**Arabidopsis thaliana NDR1/HIN1-like protein 1 (NHL1) [Q9SRN0]**

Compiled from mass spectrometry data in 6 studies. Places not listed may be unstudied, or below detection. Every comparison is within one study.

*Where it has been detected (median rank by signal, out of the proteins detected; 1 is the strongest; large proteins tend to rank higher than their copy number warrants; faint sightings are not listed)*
  root [#1600 of 7600 (3 studies, 1300 to 2200)]
  whole plant [#4000 of 10000 (1 study)]
  seed [#3500 of 7800 (1 study)]

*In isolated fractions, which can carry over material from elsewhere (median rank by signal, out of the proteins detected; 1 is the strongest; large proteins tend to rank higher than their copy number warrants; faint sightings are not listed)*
  leaf, cell wall [#130 of 2300 (1 study)]